**Proteins in a glycosome-enriched fraction from wild-type procyclic Trypanosoma brucei [1-178 of 1069]**

Glycosomes are peroxisome-related organelles of trypanosomes that hold most of glycolysis and parts of sugar-nucleotide synthesis, which sit in the cytosol in other eukaryotes. Procyclic (insect-stage) parasites of the parental EATRO1125.T7T line, which carries a tetracycline repressor and T7 RNA polymerase, were ground with silicon carbide. The lysate was cleared at low speed, and the organelle pellet collected at 42,000 × g was analysed as the glycosome-enriched fraction. This wild-type line was the reference for a strain lacking phosphoenolpyruvate carboxykinase (PEPCK), an enzyme that also carries UDP-glucose pyrophosphorylase into glycosomes.

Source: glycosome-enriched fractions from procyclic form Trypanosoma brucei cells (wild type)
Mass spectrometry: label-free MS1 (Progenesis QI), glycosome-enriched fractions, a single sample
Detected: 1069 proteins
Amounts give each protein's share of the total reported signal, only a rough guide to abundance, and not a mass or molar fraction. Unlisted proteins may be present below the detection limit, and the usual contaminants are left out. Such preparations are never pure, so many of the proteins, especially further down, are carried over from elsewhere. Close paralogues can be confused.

| Gene or accession | Protein name | Abundance (%) |
| --- | --- | --- |
| Tb927.6.4280:mRNA-p1 | glyceraldehyde 3-phosphate dehydrogenase, glycosomal | 18 |
| Tb927.9.12570:mRNA-p1 | glycerol kinase, glycosomal | 13 |
| Tb927.2.4210:mRNA-p1 | Phosphoenolpyruvate carboxykinase | 9 |
| Tb927.8.3530:mRNA-p1 | glycerol-3-phosphate dehydrogenase | 8.3 |
| Tb927.11.6280:mRNA-p1 | pyruvate phosphate dikinase | 5.3 |
| Tb927.1.2330 | beta tubulin | 5.1 |
| Tb927.10.15410:mRNA-p1 | glycosomal malate dehydrogenase | 4.3 |
| Tb927.1.2340 | alpha tubulin | 4 |
| Tb927.10.5620:mRNA-p1 | fructose-bisphosphate aldolase, glycosomal | 3.6 |
| Tb927.11.5520:mRNA-p1 | triosephosphate isomerase | 2.2 |
| Tb927.10.2090:mRNA-p1 | elongation factor 1-alpha | 1.5 |
| Tb927.11.1020:mRNA-p1 | ribokinase, putative | 0.66 |
| Tb927.3.3270:mRNA-p1 | ATP-dependent 6-phosphofructokinase, glycosomal | 0.65 |
| Tb927.10.14820:mRNA-p1 | Mitochondrial ADP/ATP carrier protein 5c | 0.51 |
| Tb927.5.1810:mRNA-p1 | lysosomal/endosomal membrane protein p67 | 0.51 |
| Tb927.6.3740:mRNA-p1 | heat shock 70 kDa protein, mitochondrial precursor, putative | 0.49 |
| Tb927.3.1380:mRNA-p1 | ATP synthase subunit beta, mitochondrial | 0.48 |
| Tb927.10.16120:mRNA-p1 | inosine-5'-monophosphate dehydrogenase | 0.48 |
| Tb927.5.930:mRNA-p1 | NADH-dependent fumarate reductase | 0.46 |
| Tb927.11.7460:mRNA-p1 | luminal binding protein 1 (BiP), putative | 0.45 |
| Tb927.11.11680:mRNA-p1 | 2-oxoglutarate dehydrogenase E2 component, putative | 0.39 |
| Tb927.10.6400:mRNA-p1 | chaperonin HSP60, mitochondrial precursor | 0.38 |
| Tb927.11.9980:mRNA-p1 | 2-oxoglutarate dehydrogenase E1 component, putative | 0.38 |
| Tb927.5.2080:mRNA-p1 | GMP reductase | 0.37 |
| Tb927.11.900:mRNA-p1 | isocitrate dehydrogenase, putative | 0.36 |
| Tb927.6.1520:mRNA-p1 | Aquaglyceroporin 1 | 0.35 |
| Tb927.3.4290:mRNA-p1 | Paraflagellar rod protein 1-1 | 0.35 |
| Tb927.8.4970:mRNA-p1 | Paraflagellar rod protein 2-1 | 0.32 |
| Tb927.11.11520:mRNA-p1 | glycosomal membrane protein | 0.32 |
| Tb927.8.6170:mRNA-p1 | transketolase, putative | 0.29 |
| Tb927.6.1020:mRNA-p1 | cysteine peptidase, Clan CA, family C1, Cathepsin L-like | 0.28 |
| Tb927.1.3830:mRNA-p1 | glucose-6-phosphate isomerase, glycosomal | 0.28 |
| Tb927.7.7500:mRNA-p1 | thymine-7-hydroxylase, putative | 0.27 |
| Tb927.8.7980:mRNA-p1 | Pyrophosphate-energized vacuolar membrane proton pump 2, putative | 0.27 |
| Tb927.10.1390:mRNA-p1 | hypoxanthine-guanine phosphoribosyltransferase, putative | 0.26 |
| Tb927.11.11330:mRNA-p1 | heat shock protein 70 | 0.25 |
| Tb927.11.1450:mRNA-p1 | 2-oxoglutarate dehydrogenase E1 component, putative | 0.25 |
| Tb927.8.7410:mRNA-p1 | calreticulin, putative | 0.24 |
| Tb927.6.1500:mRNA-p1 | alkyl-dihydroxyacetone phosphate synthase | 0.23 |
| Tb927.10.8490:mRNA-p1 | glucose transporter, putative | 0.22 |
| Tb927.4.1360:mRNA-p1 | Glucose-6-phosphate 1-epimerase, putative | 0.2 |
| Tb927.2.2510:mRNA-p1 | Mitochondrial outer membrane protein porin 1 | 0.19 |
| Tb927.7.7420:mRNA-p1 | ATP synthase F1, alpha subunit | 0.19 |
| Tb927.10.10890:mRNA-p1 | heat shock protein, putative | 0.18 |
| Tb11.0400 | P27 protein, putative | 0.18 |
| Tb927.1.4100:mRNA-p1 | cytochrome oxidase subunit IV | 0.18 |
| Tb927.5.1060:mRNA-p1 | mitochondrial processing peptidase, beta subunit, putative | 0.18 |
| Tb927.10.2560:mRNA-p1 | mitochondrial malate dehydrogenase | 0.17 |
| Tb927.7.210:mRNA-p1 | Proline dehydrogenase, mitochondrial | 0.17 |
| Tb927.7.1790:mRNA-p1 | Adenine phosphoribosyltransferase, putative | 0.17 |
| Tb927.11.3980:mRNA-p1 | metallo-peptidase, Clan ME, Family M16 | 0.16 |
| Tb927.5.3810:mRNA-p1 | orotidine-5-phosphate decarboxylase/orotate phosphoribosyltransferase, putative | 0.15 |
| Tb927.3.3580:mRNA-p1 | heat shock protein 90, putative | 0.15 |
| Tb927.8.6390:mRNA-p1 | lysophospholipase, putative | 0.15 |
| Tb927.9.2470:mRNA-p1 | nucleolar protein | 0.15 |
| Tb927.4.4070:mRNA-p1 | mevalonate kinase, putative | 0.15 |
| Tb927.6.2790:mRNA-p1 | L-threonine 3-dehydrogenase, putative | 0.13 |
| Tb927.4.4490:mRNA-p1 | multidrug resistance protein E | 0.13 |
| Tb927.11.16730:mRNA-p1 | dihydrolipoyl dehydrogenase | 0.13 |
| Tb927.11.2050:mRNA-p1 | 60S acidic ribosomal protein P0, putative | 0.13 |
| Tb927.9.5770:mRNA-p1 | tryparedoxin peroxidase | 0.13 |
| Tb927.11.14780:mRNA-p1 | phosphomannose isomerase | 0.13 |
| Tb927.9.10770:mRNA-p1 | polyadenylate-binding protein 2 | 0.12 |
| Tb927.9.4190:mRNA-p1 | fatty acyl CoA syntetase 1 | 0.12 |
| Tb927.10.240:mRNA-p1 | peroxin 14, putative | 0.12 |
| Tb927.9.10310:mRNA-p1 | mitochondrial carrier protein 11 | 0.12 |
| Tb927.3.5050:mRNA-p1 | 60S ribosomal protein L4 | 0.12 |
| Tb927.11.2690:mRNA-p1 | succinyl-coA:3-ketoacid-coenzyme A transferase, mitochondrial precursor, putative | 0.12 |
| Tb927.4.1790:mRNA-p1 | ribosomal protein L3, putative | 0.11 |
| Tb927.6.3050:mRNA-p1 | aldehyde dehydrogenase family, putative | 0.11 |
| Tb927.9.5900:mRNA-p1 | glutamate dehydrogenase | 0.11 |
| Tb927.10.9890:mRNA-p1 | hypothetical protein, conserved | 0.11 |
| Tb927.11.17000:mRNA-p1 | leucine-rich repeat protein (LRRP), putative | 0.11 |
| Tb927.10.1040:mRNA-p1 | serine peptidase, Clan SC, Family S10 | 0.1 |
| Tb927.10.12840:mRNA-p1 | mitochondrial carrier protein | 0.1 |
| Tb927.7.5940:mRNA-p1 | Protein Associated with Differentiation | 0.1 |
| Tb927.8.1870:mRNA-p1 | Golgi/lysosome glycoprotein 1 | 0.1 |
| Tb927.7.3550:mRNA-p1 | cytoskeleton associated protein, putative | 0.098 |
| Tb927.10.4560:mRNA-p1 | elongation factor 2 | 0.097 |
| Tb927.6.1030:mRNA-p1 | cysteine peptidase, Clan CA, family C1, Cathepsin L-like | 0.097 |
| Tb927.4.3950:mRNA-p1 | cytoskeleton-associated protein CAP5.5, putative | 0.096 |
| Tb927.11.14020:mRNA-p1 | nuclear RNA binding domain 2 | 0.094 |
| Tb927.9.4680:mRNA-p1 | Eukaryotic initiation factor 4A-1 | 0.094 |
| Tb927.8.1330:mRNA-p1 | 60S ribosomal protein L7a, putative | 0.091 |
| Tb927.7.1730:mRNA-p1 | 60S ribosomal protein L7, putative | 0.086 |
| Tb927.8.7170:mRNA-p1 | inositol polyphosphate 1-phosphatase, putative | 0.085 |
| Tb927.4.1300:mRNA-p1 | amidinotransferase, putative | 0.081 |
| Tb927.10.3940:mRNA-p1 | 40S ribosomal protein S3A, putative | 0.08 |
| Tb927.8.5460:mRNA-p1 | Flagellar calcium-binding 44 kDa protein | 0.079 |
| Tb927.9.3170:mRNA-p1 | cytochrome oxidase subunit V | 0.078 |
| Tb927.3.3460:mRNA-p1 | hypothetical protein, conserved | 0.078 |
| Tb927.8.6580:mRNA-p1 | Succinate dehydrogenase [ubiquinone] flavoprotein subunit, mitochondrial | 0.077 |
| Tb927.10.11220:mRNA-p1 | procyclic form surface phosphoprotein | 0.075 |
| Tb927.10.12700:mRNA-p1 | pyruvate dehydrogenase E1 alpha subunit, putative | 0.075 |
| Tb927.10.7570:mRNA-p1 | dihydrolipoamide acetyltransferase E2 subunit, putative | 0.074 |
| Tb927.10.13500:mRNA-p1 | 60S ribosomal protein L10a | 0.072 |
| Tb927.10.8030:mRNA-p1 | hypothetical protein, conserved | 0.071 |
| Tb927.10.2890:mRNA-p1 | enolase | 0.07 |
| Tb927.10.4310:mRNA-p1 | prohibitin 2, putative | 0.07 |
| Tb927.11.4700:mRNA-p1 | prostaglandin f synthase | 0.067 |
| Tb927.11.2610:mRNA-p1 | hypothetical protein, conserved | 0.065 |
| Tb927.11.2410:mRNA-p1 | hypothetical protein, conserved | 0.064 |
| Tb927.3.1790:mRNA-p1 | pyruvate dehydrogenase E1 beta subunit, putative | 0.063 |
| Tb927.5.2930:mRNA-p1 | Mitochondrial ATP synthase subunit, putative | 0.062 |
| Tb927.7.3440:mRNA-p1 | I/6 autoantigen | 0.062 |
| Tb927.8.1610:mRNA-p1 | MSP-B, putative | 0.061 |
| Tb927.8.6150:mRNA-p1 | 40S ribosomal protein S8, putative | 0.061 |
| Tb927.10.15760:mRNA-p1 | hypothetical protein, conserved | 0.06 |
| Tb927.10.8940:mRNA-p1 | flagellum targeting protein kharon1, putative | 0.059 |
| Tb927.11.11360:mRNA-p1 | receptor for activated C kinase 1 | 0.058 |
| Tb927.10.7410:mRNA-p1 | succinyl-CoA ligase | 0.057 |
| Tb927.11.13190:mRNA-p1 | elongation factor 1 gamma, putative | 0.057 |
| Tb927.10.14090:mRNA-p1 | transporter, putative | 0.056 |
| Tb927.10.1100:mRNA-p1 | 60S ribosomal protein L9, putative | 0.056 |
| Tb927.3.3310:mRNA-p1 | 60S ribosomal protein L13, putative | 0.056 |
| Tb927.9.15460:mRNA-p1 | calcium motive p-type ATPase, putative | 0.056 |
| Tb927.10.2020:mRNA-p1 | hexokinase | 0.056 |
| Tb927.10.3210:mRNA-p1 | delta-1-pyrroline-5-carboxylate dehydrogenase, putative | 0.056 |
| Tb927.9.8070:mRNA-p1 | QM-like protein | 0.055 |
| Tb927.9.8720:mRNA-p1 | fructose-1,6-bisphosphatase | 0.051 |
| Tb927.9.8850:mRNA-p1 | actin A | 0.05 |
| Tb927.10.8230:mRNA-p1 | protein disulfide isomerase 2 | 0.05 |
| Tb927.11.3590:mRNA-p1 | 40S ribosomal protein S4, putative | 0.05 |
| Tb927.9.6070:mRNA-p1 | 40S ribosomal protein S3, putative | 0.049 |
| Tb927.4.3590:mRNA-p1 | translation elongation factor 1-beta, putative | 0.049 |
| Tb927.3.1120:mRNA-p1 | GTP-binding nuclear protein rtb2, putative | 0.048 |
| Tb927.8.890:mRNA-p1 | Ras-related protein Rab1A | 0.048 |
| Tb927.3.4100:mRNA-p1 | Nodulin-like, putative | 0.048 |
| Tb927.3.4500:mRNA-p1 | Fumarate hydratase class I, cytosolic | 0.048 |
| Tb927.11.13180:mRNA-p1 | Present in the outer mitochondrial membrane proteome 10 | 0.047 |
| Tb927.10.3260:mRNA-p1 | Long-chain-fatty-acid--CoA ligase 5 (EC 6.2.1.3) (Long-chain acyl-CoA synthetase 5) (LACS 5), putative | 0.046 |
| Tb10.v4.0052 | microtubule-associated protein 2 | 0.046 |
| Tb927.10.11300:mRNA-p1 | paraflagellar rod component, putative | 0.046 |
| Tb927.11.13500:mRNA-p1 |  | 0.045 |
| Tb927.8.2770:mRNA-p1 | inositol 1,4,5-trisphosphate receptor | 0.045 |
| Tb927.8.5640:mRNA-p1 | hypothetical protein, conserved | 0.045 |
| Tb927.8.6640:mRNA-p1 | Male sterility protein, putative | 0.044 |
| Tb927.11.1900:mRNA-p1 | T-complex protein 1, beta subunit, putative | 0.044 |
| Tb927.10.3990:mRNA-p1 |  | 0.044 |
| Tb927.11.9920:mRNA-p1 | polyubiquitin, putative | 0.044 |
| Tb927.11.16130:mRNA-p1 | nucleoside diphosphate kinase | 0.044 |
| Tb927.10.520:mRNA-p1 | Mitochondrial ATP synthase subunit, putative | 0.044 |
| Tb927.7.3500:mRNA-p1 | glutathione-S-transferase/glutaredoxin, putative | 0.044 |
| Tb927.9.14160:mRNA-p1 | rieske iron-sulfur protein, mitochondrial precursor | 0.043 |
| Tb927.9.15110:mRNA-p1 | 60S ribosomal protein L5, putative | 0.043 |
| Tb927.11.10790:mRNA-p1 | 40S ribosomal protein SA, putative | 0.043 |
| Tb927.9.9000:mRNA-p1 | isopentenyl-diphosphate delta-isomerase (type II) | 0.042 |
| Tb927.5.1210:mRNA-p1 | short-chain dehydrogenase, putative | 0.042 |
| Tb927.7.1300:mRNA-p1 | protein disulfide isomerase, putative | 0.042 |
| Tb927.10.14600:mRNA-p1 | 40S ribosomal protein S2, putative | 0.042 |
| Tb927.3.3330:mRNA-p1 | heat shock protein 20, putative | 0.042 |
| Tb927.11.6300:mRNA-p1 | 40S ribosomal protein S5, putative | 0.041 |
| Tb927.10.12500:mRNA-p1 | P-type H+-ATPase, putative | 0.04 |
| Tb927.8.6060:mRNA-p1 | glycine acetyltransferase, putative | 0.04 |
| Tb927.10.15850:mRNA-p1 | Peroxisome biogenesis factor 12 | 0.04 |
| Tb927.1.120 | retrotransposon hot spot protein 4 (RHS4), putative | 0.039 |
| Tb927.1.720:mRNA-p1 | phosphoglycerate kinase | 0.039 |
| ENCR | Putative enoyl-CoA reductase | 0.039 |
| Tb927.5.1710:mRNA-p1 | ATP synthase F(0) complex subunit B, mitochondrial, putative | 0.039 |
| Tb927.4.3550:mRNA-p1 | 60S ribosomal protein L13a, putative | 0.038 |
| Tb927.10.8450:mRNA-p1 | glucose transporter 1E | 0.038 |
| Tb927.10.11390:mRNA-p1 | 60S ribosomal protein L6, putative | 0.038 |
| Tb927.3.2230:mRNA-p1 | succinyl-CoA synthetase alpha subunit, putative | 0.037 |
| TB927.1.2100 | Calpain-like protein 1.1 | 0.037 |
| Tb927.10.5330:mRNA-p1 | 40S ribosomal protein S18, putative | 0.037 |
| Tb927.7.5170:mRNA-p1 | 60S ribosomal protein L25 | 0.037 |
| Tb927.10.10460:mRNA-p1 | histone H2B, putative | 0.036 |
| Tb927.9.7470:mRNA-p1 | purine nucleoside transporter | 0.036 |
| Tb927.10.5460:mRNA-p1 | 60S ribosomal protein L24, putative | 0.036 |
| Tb927.11.3240:mRNA-p1 | T-complex protein 1, zeta subunit, putative | 0.036 |
| Tb927.11.680:mRNA-p1 | ribosomal protein L21E (60S), putative | 0.036 |
| Tb927.5.1110:mRNA-p1 | 60S ribosomal protein L8, putative | 0.035 |
| Tb927.8.4810:mRNA-p1 | prohibitin 1 | 0.035 |
| Tb927.8.3380:mRNA-p1 | electron transfer protein, putative | 0.035 |
| Tb927.9.4310:mRNA-p1 | tricarboxylate carrier, putative | 0.034 |
| Tb927.9.9660:mRNA-p1 | Mitochondrial import receptor subunit ATOM40 | 0.034 |
| Tb927.3.3780:mRNA-p1 | tryparedoxin 1a, putative | 0.034 |
| Tb927.8.4010:mRNA-p1 | Flagellum adhesion protein 1 | 0.034 |

Glycosomal enzymes lead the list: glyceraldehyde-3-phosphate dehydrogenase, glycerol kinase, PEPCK, glycerol-3-phosphate dehydrogenase, pyruvate phosphate dikinase, glycosomal malate dehydrogenase, aldolase and triosephosphate isomerase. This is the glycolytic and succinate-producing machinery expected inside the organelle. The pellet is a crude enrichment rather than pure glycosomes, so tubulin, mitochondrial carriers and enzymes, ER chaperones such as BiP and calreticulin, and the lysosomal membrane protein p67 are also present.